RNF182 E3 ubiquitin-protein ligase RNF182, Homo sapiens [Q8N6D2]

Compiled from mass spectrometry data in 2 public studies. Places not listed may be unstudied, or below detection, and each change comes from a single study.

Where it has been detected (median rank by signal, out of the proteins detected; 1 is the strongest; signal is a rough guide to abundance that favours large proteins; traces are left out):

  COR-L24 cells | #3800 of 8500 (1 study)

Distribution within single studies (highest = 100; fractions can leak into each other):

  COR-L24 cells 100

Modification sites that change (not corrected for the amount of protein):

  S80 phosphorylation (Q8N6D2): copanlisib plus subasumstat (24 h) vs vehicle control (24 h) — human pancreatic ductal adenocarcinoma cells — 1.8x higher (n=3)